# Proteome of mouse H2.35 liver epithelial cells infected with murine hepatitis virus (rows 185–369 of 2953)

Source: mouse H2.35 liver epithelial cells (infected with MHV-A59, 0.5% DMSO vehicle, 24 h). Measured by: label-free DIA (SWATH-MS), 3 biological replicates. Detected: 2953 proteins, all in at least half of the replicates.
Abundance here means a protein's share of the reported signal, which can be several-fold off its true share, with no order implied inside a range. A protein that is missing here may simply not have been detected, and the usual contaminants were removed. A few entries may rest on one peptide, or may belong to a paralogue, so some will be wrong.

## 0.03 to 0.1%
Abce1; Abcf1; Abcf2; Acadm; Actbl2; Actr3; Adh5; Ak2; Alad; Aldh18a1; Alyref; Anp32b; Anxa1.
Api5; Aprt; Arcn1; Arpc4; Asns; Atad3a; Atox1; Atp5f1d; Banf1; Btf3; Cand1; Cap1; Capn2.
Caprin1; Cars1; Cavin1; Cct7; Cdc42; Cisd1; Cndp2; Coro1c; Cox6c; Cycs; Dctn2; Ddost; Ddx3x.
Dhfr; Dlat; Dlst; Dpysl2; Dut; Dync1h1; Ehd1; Eif2s1; Eif3a; Eif3b; Eif3c; Eif3d; Eif3e.
Eif3f; Eif3g; Eif3l; Eif4b; Eif4h; Fbl; Fh; Fkbp1a; G6pdx; Galk1; Ganab; Gdi2; Gmps.
Gsn; Gspt1; Gsr; Gsta4; Hadh; Hadha; Hdgf; Hnrnpa0; Hprt1; Hsd17b12; Iars1; Ipo5; Itgb1.
Khdrbs1; Lamp2; Lmnb1; Lrpprc; Macroh2a1; Mapre1; Mocs3; Mrpl12; Mtap; Mthfd1l; Myo1c; Naxe; Ndufs1.
Nme1; Nmt1; Nudc; Oat; Pabpc1; Pcbd1; Pdap1; Pdcd6ip; Pfkl; Pgrmc1; Phb1; Phb2; Plin3.
Ppa1; Ppib; Ppid; Ppil1; Prdx1; Prdx2; Prep; Prpf8; Psat1; Psma3; Psma5; Psma7; Psmb2.
Psmb4; Psmb6; Psmb7; Psmc1; Psmc6; Psmd1; Psmd14; Psmd2; Psmd5; Psmd7; Psmg2; Puf60; Rab7a.
Ranbp1; Rangap1; Rcc2; Rnps1; Rpl22l1; Rpl34; Rpl36; Rpl38; Rpl39; Rplp0; Rpn1; Rps2; Rps27a.
Rps29; Rrm1; Rsl1d1; Rtcb; Rtn4; Ruvbl1; S100a10; Sae1; Sdhb; Sf3b3; Sfxn1; Slc25a24; Snrnp200.
Snrpd1; Snrpd3; Sri; Srm; Strap; Suclg1; Tgm2; Tln1; Tpm4; Trap1; Ttll12; Tubb6; Tufm.
Ube2n; Ugdh; Umps; Uqcrc1; Uqcrc2; Vdac1; Vps35; Ywhag; Ywhah.

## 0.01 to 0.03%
Acat1; Echs1; Eif3h; Hmgcs1; Pycr2; Sucla2; Vapa.